# Culture supernatant proteins of Vibrio coralliilyticus ATCC BAA-450: ΔtssM2 mutant compared with wild type

TssM is an inner-membrane component of the type VI secretion system, and the system cannot work without it. Deleting tssM2 in Vibrio coralliilyticus strain ATCC BAA-450 inactivates T6SS2, which delivers toxins into eukaryotic cells and contributes to virulence. Secreted proteins in the filtered medium of the mutant were compared with those of the wild type.

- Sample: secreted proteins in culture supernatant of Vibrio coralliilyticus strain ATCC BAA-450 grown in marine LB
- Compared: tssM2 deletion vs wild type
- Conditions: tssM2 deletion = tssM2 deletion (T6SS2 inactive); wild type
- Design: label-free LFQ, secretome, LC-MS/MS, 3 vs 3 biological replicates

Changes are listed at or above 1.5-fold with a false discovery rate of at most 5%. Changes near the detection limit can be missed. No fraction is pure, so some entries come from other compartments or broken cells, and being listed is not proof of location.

Of 872 proteins tested, 2 were higher and 8 lower in “tssM2 deletion” than in “wild type”.

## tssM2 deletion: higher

| gene or accession | protein name | factor | q |
| --- | --- | --- | --- |
| WP_006962050.1 | nucleoside triphosphate pyrophosphohydrolase family protein | 2.5× | 0.005 |
| WP_006963283.1 | DNA-binding protein HU-alpha | 1.7× | 0.005 |

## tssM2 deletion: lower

| gene or accession | name | factor | q |
| --- | --- | --- | --- |
| WP_006962095.1 | type VI secretion system tip protein TssI/VgrG | 170× | 5e-07 |
| WP_006960006.1 | YopT-type cysteine protease domain-containing protein | 150× | 2e-07 |
| WP_006957348.1 | hypothetical protein | 99× | 5e-08 |
| WP_006959328.1 | hypothetical protein | 70× | 6e-05 |
| WP_006962090.1 | type VI secretion system tube protein Hcp | 44× | 2e-07 |
| WP_006957626.1 | glutathione-disulfide reductase | 1.8× | 0.01 |

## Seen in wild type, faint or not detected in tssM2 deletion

| id | name | replicates detected |
| --- | --- | --- |
| WP_006961218.1 | hypothetical protein | 3/3 |
| WP_006962597.1 | hypothetical protein | 3/3 |

The largest losses in the mutant are T6SS2 material: its Hcp tube and VgrG spike, a YopT-type cysteine protease and several hypothetical proteins that are candidate anti-eukaryotic effectors. A glutathione-disulfide reductase also falls, but only mildly. Two proteins rise, both mildly.